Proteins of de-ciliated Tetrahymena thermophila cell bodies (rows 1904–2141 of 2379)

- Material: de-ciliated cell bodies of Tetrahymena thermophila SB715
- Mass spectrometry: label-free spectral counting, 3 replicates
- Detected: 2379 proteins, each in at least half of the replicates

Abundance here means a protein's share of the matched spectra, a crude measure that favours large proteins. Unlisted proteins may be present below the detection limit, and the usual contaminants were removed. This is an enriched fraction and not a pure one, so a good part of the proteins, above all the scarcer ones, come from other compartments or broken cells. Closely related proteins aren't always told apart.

Rank,Id,Protein id,Protein name,Amount (ppm)
1904,RRM69,RRM69,,77
1905,DTS1,DTS1,,77
1906,MRNC02,MRNC02,,77
1907,MRNC20,MRNC20,,77
1908,TTHERM_00812970,Q22ST4,von willebrand factor type A (VWA) domain was originally protein,77
1909,TTHERM_00074300,Q23GD6,Zinc finger C-x8-C-x5-C-x3-H type protein,77
1910,TTHERM_00101350,Q234R4,Cytochrome b5-like heme/steroid-binding domain protein,77
1911,TTHERM_00885870,Q239Z2,Calpain family cysteine protease,77
1912,TTHERM_00694470,Q244X0,FAD/FMN-binding family oxidoreductase,77
1913,IGR1,IGR1,,77
1914,TTHERM_00149210,I7M2U3,"YbaK/prolyl-tRNA synthetase-like protein, putative",77
1915,TTHERM_00633240,Q22X29,Uncharacterized protein,77
1916,TTHERM_000721479,W7X957,Protein arginine methyltransferase NDUFAF7 (EC 2.1.1.320),77
1917,TTHERM_00841200,I7LXY5,Kinesin motor domain protein,77
1918,TTHERM_00885820,Q239Z7,Histidine phosphatase family (Branch 2) protein,77
1919,TTHERM_00784540,Q231N5,SYO1-like TPR repeats domain-containing protein,77
1920,TTHERM_00035190,Q22MK1,Uncharacterized protein,77
1921,TTHERM_00469400,I7MJ02,"Skp1 family, dimerization domain protein"" ubiquitin-dependent protein catabolic process",77
1922,TTHERM_00561670,I7MDP1,HCaRG protein,77
1923,SPT5,SPT5,,77
1924,TKU80,TKU80,,77
1925,TTHERM_00238990,I7M3Z1,Ibr domain protein,77
1926,TTHERM_00678400,I7LY33,Transmembrane protein,77
1927,RPL23,RPL23,,77
1928,RRM40,RRM40,,77
1929,TTHERM_001169509,W7XA27,KIF-binding protein,77
1930,TTHERM_00492390,I7M3C4,EF-hand domain-containing protein,77
1931,TTHERM_00483600,I7M860,Uncharacterized protein,77
1932,TTHERM_00502250,I7MLG1,"U2 small nuclear ribonucleoprotein A ""mRNA splicing, via spliceosome",77
1933,RPS20,RPS20,,77
1934,TTHERM_00734110,Q231Y6,Uncharacterized protein,77
1935,TTHERM_01029940,Q23EE5,Uncharacterized protein,77
1936,CMK2�,CMK2�,,77
1937,TTHERM_00243720,Q246C6,Histidine phosphatase family (Branch protein 1),77
1938,PSMG2,PSMG2,,77
1939,RRM10,RRM10,,77
1940,TTHERM_00035550,Q22MG5,Serine/Threonine kinase domain protein,77
1941,TTHERM_00656030,Q22GV3,CDP-alcohol phosphatidyltransferase family protein,76
1942,IFT46,IFT46,,76
1943,TTHERM_00492770,I7LWV3,Uncharacterized protein,76
1944,GRT2,GRT2,,76
1945,TTHERM_000011369,W7XKA4,"Splicing factor subunit ""mRNA splicing, via spliceosome",76
1946,TTHERM_00083680,Q236Y1,"Nucleolar protein,Nop52 protein"" rRNA processing",76
1947,TTHERM_00317000,I7MG63,Actin,76
1948,TTHERM_00133700,I7LVN4,Calponin-like domain protein,76
1949,RFC2,RFC2,,76
1950,CFAP53,CFAP53,,76
1951,TTHERM_01055410,Q24HP6,Serine/Threonine kinase domain protein,76
1952,TTHERM_00129330,I7M7W9,Ser/thr phosphatase family protein,68
1953,TTHERM_00446060,I7LWZ1,Protein arginine methyltransferase NDUFAF7 (EC 2.1.1.320),68
1954,TTHERM_01055560,Q24HN1,Uncharacterized protein,68
1955,TTHERM_01298600,Q22A06,3' exoribonuclease family 1 protein,68
1956,TTHERM_000823849,W7XDR9,CRAL/TRIO domain protein,68
1957,TTHERM_000294698,W7X6X1,"Pre-mRNA-splicing factor 38 ""mRNA splicing, via spliceosome",68
1958,TTHERM_00684770,I7MJ10,Uncharacterized protein,68
1959,TTHERM_00022770,Q22RA5,FYVE-type domain-containing protein,68
1960,TTHERM_01014570,Q22CX9,D-isomer specific 2-hydroxyacid dehydrogenase NAD-binding protein,68
1961,RPL22,RPL22,,68
1962,TTHERM_000723629,W7WXW2,Thioredoxin glutathione reductase cell redox homeostasis,68
1963,TTHERM_00616580,I7MAF5,Uncharacterized protein,68
1964,TTHERM_00047280,Q23DG3,Uncharacterized protein,68
1965,TTHERM_00787270,Q23ZD6,U5 small nuclear ribonucleoprotein 40 kDa protein,68
1966,SFR10,SFR10,,68
1967,TTHERM_00128850,I7M1D5,Kinesin motor catalytic domain protein microtubule-based movement,68
1968,TTHERM_00600380,I7LZS8,Kinase domain protein,68
1969,TTHERM_00338330,I7M1Q5,Transmembrane protein,67
1970,END5,END5,,67
1971,TTHERM_00431340,Q231C5,EEIG1/EHBP1 protein amine-terminal domain protein,67
1972,RPS28,RPS28,,67
1973,THD16,THD16,,67
1974,Phosducin,Phosducin,,67
1975,KET2,KET2,,67
1976,TTHERM_00835040,Q22EC4,"Transmembrane protein, putative",67
1977,TTHERM_00059110,I7M0E1,Roadblock/LAMTOR2 domain-containing protein,67
1978,TTHERM_00919520,Q24IM2,SAS-6_N domain-containing protein,67
1979,TTHERM_00530240,I7LTE0,Thioredoxin,67
1980,TTHERM_00418580,Q22NU3,"Transcription factor iib protein, putative",67
1981,TTHERM_00056050,I7M0C1,E3 ubiquitin-protein ligase HECTD1,67
1982,TTHERM_00086830,Q236L4,L-isoaspartate O-methyltransferase,67
1983,RAB4B,RAB4B,,67
1984,TTHERM_00467320,I7LXJ8,Uncharacterized protein,67
1985,TTHERM_01253400,Q22V90,Tetratricopeptide repeat protein,67
1986,TTHERM_000922939,W7XG79,Uncharacterized protein,67
1987,TTHERM_01048070,Q24BY0,Glucosamine 6-phosphate N-acetyltransferase (EC 2.3.1.4) UDP-N-acetylglucosamine biosynthetic process,67
1988,TTHERM_00490920,Q23J80,"Peptidyl-prolyl cis-trans isomerase FKBP62, putative",67
1989,RPLP1,RPLP1,,67
1990,TTHERM_00268030,I7M185,Polyprenyl synthetase protein isoprenoid biosynthetic process,67
1991,TTHERM_01289170,Q22A24,"Transmembrane protein, putative",67
1992,TTHERM_00048820,Q23DA8,Uncharacterized protein,67
1993,TTHERM_00823430,I7MFC1,Thioredoxin glutathione reductase cell redox homeostasis,67
1994,TTC27,TTC27,,67
1995,TTHERM_00578720,I7LWQ0,Kinase domain protein,67
1996,TTHERM_000979869,W7X4E3,Calpain family cysteine protease,67
1997,TTHERM_01344720,Q24FR8,Ankyrin domain protein,67
1998,DNAL1,DNAL1,,67
1999,TTHERM_00822060,Q22F07,Protozoan/cyanobacterial globin family protein,67
2000,PARP7,PARP7,,67
2001,TTHERM_00954300,Q23MN4,Putative rRNA methyltransferase (EC 2.1.1.-) (2'-O-ribose RNA methyltransferase SPB1 homolog) enzyme-directed rRNA 2'-O-methylation,67
2002,SAF1,SAF1,,67
2003,RRM38,RRM38,,67
2004,RFA3,RFA3,,67
2005,TTHERM_00535640,I7M3I8,Glycoside hydrolase family 31 protein carbohydrate metabolic process,67
2006,TTHERM_000242129,W7XG48,GNAT family acetyltransferase N-terminal peptidyl-methionine acetylation,67
2007,TTHERM_00684730,I7MMI6,Mannose-6-phosphate isomerase (EC 5.3.1.8) carbohydrate metabolic process,67
2008,TTHERM_000664068,W7XIL7,Ribose/galactose isomerase carbohydrate metabolic process,67
2009,jacalin-8,jacalin-8,,67
2010,RPL17,RPL17,,67
2011,DIC2,DIC2,,67
2012,TTHERM_00185660,Q22T46,EF hand protein,67
2013,TTHERM_00438870,I7M1T4,Serine/Threonine kinase domain protein,67
2014,TTHERM_01093580,Q22BN7,"Transmembrane protein, putative",67
2015,RAB58,RAB58,,67
2016,ZEF1,ZEF1,,67
2017,GRL2,GRL2,,67
2018,CTH79,CTH79,,67
2019,TTHERM_00283980,I7MKB4,"RPAP3 monad-binding domain protein, putative",67
2020,TTHERM_00649109,A4VF55,EF-hand protein,67
2021,TTHERM_000486239,W7XI32,ARF GTPase activator positive regulation of GTPase activity,67
2022,TTHERM_00218490,I7MFK8,Phosducin-like protein,67
2023,TTHERM_00259420,Q22UE0,SET domain protein methylation,67
2024,TTHERM_00547920,I7M0A3,Serine/Threonine kinase domain protein,67
2025,TTHERM_00637269,A4VF51,Type A von willebrand factor domain protein,67
2026,UBA13,UBA13,,59
2027,TTHERM_00046240,Q23DR7,"RNA recognition motif Smg4-UPF3 domain protein, putative"" ""nuclear-transcribed mRNA catabolic process, nonsense-mediated decay",58
2028,THD3,THD3,,58
2029,RPS27,RPS27,,58
2030,RRM65,RRM65,,58
2031,TTHERM_00579320,I7MH83,Glycogen synthase kinase-3,58
2032,TTHERM_00314970,I7ML26,Kelch motif protein,58
2033,TTHERM_00149859,A4VD75,Thioredoxin,58
2034,TTHERM_00548120,I7MH49,Phosphoribosylaminoimidazole synthetase protein,58
2035,TTHERM_00148900,I7LWA8,C3H1-type domain-containing protein,58
2036,TTHERM_00373840,I7MDL7,Carbonic anhydrase (EC 4.2.1.1) (Carbonate dehydratase) carbon utilization,58
2037,TTHERM_00449000,Q239B5,Prolyl oligopeptidase family protein,58
2038,RCHY1/CHIMP,RCHY1/CHIMP,,58
2039,TTHERM_00534000,Q247W8,Serine/Threonine kinase domain protein,58
2040,TTHERM_00941360,Q24FV9,3'-5' exonuclease,58
2041,SEC22,SEC22,,58
2042,TTHERM_00760520,I7LT04,Lissencephaly-1 homolog cell division,58
2043,TTHERM_00011120,Q22S26,Aminopeptidase I zinc metalloprotease,58
2044,TTHERM_00927080,Q22DV2,CID domain-containing protein,58
2045,TTHERM_00637490,Q22HF4,"NOL1/NOP2/sun family RNA methylase, putative"" ribosome biogenesis",58
2046,TTHERM_00530200,I7MGD9,Uncharacterized protein,58
2047,TTHERM_01207600,Q23YR1,Phosphoadenosine phosphosulfate reductase family protein,58
2048,BBC20,BBC20,,58
2049,TTHERM_00628450,Q23RV3,Uncharacterized protein,58
2050,TTHERM_00016600,Q22RC8,Methionine aminopeptidase (EC 3.4.11.18) protein initiator methionine removal,58
2051,CTH105,CTH105,,58
2052,TTHERM_00522760,I7LUL3,Ribose-phosphate pyrophosphokinase nucleoside metabolic process,58
2053,PSMD5,PSMD5,,58
2054,TTHERM_001093489,W7WXG3,DNA-directed RNA polymerase II 13.3 kDa proteinRPB11,58
2055,TTHERM_00616330,I7M3X1,Dual specificity phosphatase domain protein,58
2056,TTHERM_00145510,I7MDU0,Casein kinase I (EC 2.7.11.1),58
2057,I7MHB1,I7MHB1,Dynein light chain roadblock-type 2 protein,58
2058,TTHERM_00294490,I7MIB1,Zinc-binding alcohol dehydrogenase family protein,58
2059,TTHERM_00148760,I7ML66,Ribosome maturation protein SBDS protein mature ribosome assembly,58
2060,RAB6A,RAB6A,,58
2061,TTHERM_00571650,Q24I09,NmrA-like domain-containing protein,58
2062,TTHERM_00675670,Q23DZ3,Uncharacterized protein,58
2063,TTHERM_00471630,I7MD28,C2 domain protein,58
2064,TTHERM_01161000,Q23ND5,ETC complex I subunit motif protein respiratory electron transport chain,58
2065,NOT2,NOT2,,58
2066,HHT2,HHT2,,58
2067,TTHERM_00527090,I7MN41,PBS lyase HEAT domain protein,58
2068,TTHERM_00713470,Q24CV5,2-oxoglutarate/malate carrier protein transmembrane transport,58
2069,TTHERM_01403810,Q24H84,Small nuclear ribonucleoprotein Sm D2 (Sm-D2) (snRNP core protein D2) mRNA processing,58
2070,RPL32,RPL32,,58
2071,TTHERM_00575450,Q22V55,AAA family ATPase CDC48 subfamily protein,58
2072,TTHERM_00347920,I7MLM4,CBS domain protein,58
2073,TTHERM_00703490,Q22GH4,Adaptin amine-terminal region protein intracellular protein transport,58
2074,TTHERM_01055640,Q24HM3,Uncharacterized protein,58
2075,TTHERM_000091579,W7XCK8,Acetyl-CoA acyltransferase,58
2076,RAB61,RAB61,,58
2077,TCT1A,TCT1A,,58
2078,TTHERM_00420900,I7MH18,"Na,H/K antiporter P-type ATPase alpha subunit family protein",58
2079,TTHERM_00784250,Q231R4,Uncharacterized protein,58
2080,TTHERM_001161009,W7X355,GCN5-related N-acetyltransferase,58
2081,TTHERM_00187270,Q22SZ0,AMP-binding enzyme family protein,58
2082,TTHERM_00316370,I7MG46,LRRC48 protein,58
2083,TTHERM_00659080,I7M3P8,Ubiquitin-conjugating enzyme,58
2084,DRH11,DRH11,,58
2085,TTHERM_00486220,I7LTF9,EF-hand pair protein,58
2086,TTHERM_01141590,Q22AZ0,"Transforming growth factor-beta receptor-associated protein, putative"" vesicle-mediated transport",58
2087,TTHERM_00049200,Q23D71,WD40 domain protein,58
2088,TTHERM_00151530,I7M2W7,Adaptin carboxy-terminal domain protein intracellular protein transport,58
2089,TTHERM_01050430,Q22XL3,Hpt domain protein,58
2090,TTHERM_00125210,I7MJ48,Uncharacterized protein,58
2091,TPA2,TPA2,,58
2092,TTHERM_00590320,I7M2B6,Sas10 carboxy-terminal domain protein,58
2093,TTHERM_00780650,I7LXR3,Uncharacterized protein,58
2094,TTHERM_00245460,Q245V3,Uncharacterized protein,58
2095,TTHERM_00047600,Q23DD1,WD40 domain protein,58
2096,RRP12,RRP12,,58
2097,MED21,MED21,,58
2098,TTHERM_00497790,I7LY54,S-antigen protein,58
2099,SIMPL-3,SIMPL-3,,58
2100,TTHERM_00317470,I7MG76,Uncharacterized protein,58
2101,TTHERM_00417920,Q22P01,Phosphoesterase family protein,58
2102,TTHERM_00148790,I7MGA0,"Nephronophthisis protein, putative"" negative regulation of canonical Wnt signaling pathway",58
2103,TTHERM_001525432,W7X1L2,Cyclic nucleotide-binding domain protein,57
2104,COPZ-1,COPZ-1,,57
2105,TTHERM_001028869,W7XIE4,Chaperonin HslO protein folding,57
2106,TTHERM_00105130,Q234I3,Tim10/DDP family zinc finger protein,57
2107,TTHERM_00540170,I7MHM3,WD40 repeat protein SMU1,57
2108,TTHERM_00013480,Q22RP0,Importin N-terminal domain-containing protein intracellular protein transport,57
2109,TTHERM_00485860,I7M6G0,PB1 domain protein,57
2110,RPL16,RPL16,,57
2111,TTHERM_00572100,Q24HW4,Adaptor complexes medium subunit family protein intracellular protein transport,57
2112,TTHERM_00047370,Q23DF4,NAD-dependent aldehyde dehydrogenase family protein,57
2113,TTHERM_00309940,I7ML08,Protein phosphatase 1 regulatory subunit-like protein,57
2114,TTHERM_00218690,I7M2F6,Autophagy-related protein,57
2115,RFC5,RFC5,,57
2116,TTHERM_001232262,W7WX86,EF-hand calcium-binding domain protein,57
2117,TTHERM_00731410,Q245H1,Uncharacterized protein,57
2118,TTHERM_00120880,Q22YY3,Protozoan/cyanobacterial globin family protein oxygen transport,57
2119,TTHERM_00585460,I7LZV5,Serine protease DO-like protein,57
2120,TTHERM_00563990,I7M2Z3,HMG box protein,57
2121,TTHERM_000727503,W7X8C9,N-acetyltransferase domain-containing protein,57
2122,TTHERM_00770810,Q23AR4,Pex19 family protein,57
2123,TTHERM_00196420,Q23JZ2,Formin-like 2 domain protein cytoskeleton organization,57
2124,TTHERM_00849450,Q23R39,VHS domain-containing protein intracellular protein transport,57
2125,TTHERM_00755920,I7MFN0,Uncharacterized protein,57
2126,TTHERM_01015870,Q22CV4,Phosphodiesterase (EC 3.1.4.-) signal transduction,57
2127,XRN2,XRN2,,57
2128,TTHERM_00301740,I7MM85,NAD-dependent epimerase/dehydratase family protein,57
2129,TTHERM_00070720,I7MDG9,"WD domain, G-beta repeat protein",57
2130,RPL30,RPL30,,49
2131,TTHERM_00951910,Q241W3,Chitinase-like protein cluster protein carbohydrate metabolic process,49
2132,DNAJ-1,DNAJ-1,,49
2133,TTHERM_01181990,Q23YJ0,Alpha-galactosidase (EC 3.2.1.22) (Melibiase) carbohydrate metabolic process,49
2134,USPfamily-2,USPfamily-2,,48
2135,TTHERM_00683360,I7LY09,Tyrosine/nicotianamine aminotransferase biosynthetic process,48
2136,TTHERM_00616400,I7MII4,Uncharacterized protein,48
2137,TTHERM_00717580,Q23EC0,Uncharacterized protein,48
2138,RRM4,RRM4,,48
2139,TTHERM_00538920,I7MDI5,FAD-dependent oxidoreductase,48
2140,TTHERM_00954340,Q23MN0,High-temperature-induced dauer-formation protein,48
2141,TTHERM_00145890,I7LUB8,Calcineurin Ca2+binding regulatory subunit CnaB,48